== clpX (ATP-dependent Clp protease ATP-binding subunit ClpX) in Mycobacterium tuberculosis ==

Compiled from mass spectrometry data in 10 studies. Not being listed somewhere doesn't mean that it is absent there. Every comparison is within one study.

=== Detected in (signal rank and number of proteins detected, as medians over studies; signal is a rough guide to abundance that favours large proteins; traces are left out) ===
- cultured cells — #650 of 2100 (10 studies, middle half 570 to 720)

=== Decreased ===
- Mycobacterium tuberculosis H37Rv cultured in Middlebrook 7H9 broth | DETA/NO (20 h) vs untreated | 1.7× (n=3)
- Mycobacterium tuberculosis H37Ra cells grown in 7H9 medium with OADC | corramycin (0.125x MIC, 5 d) vs DMSO | 1.6× (n=4)
- cell lysate of Mycobacterium tuberculosis clinical isolate S169 cultures | acid stress pH 4.5 vs pH 6.5 | 2.1× (n=3)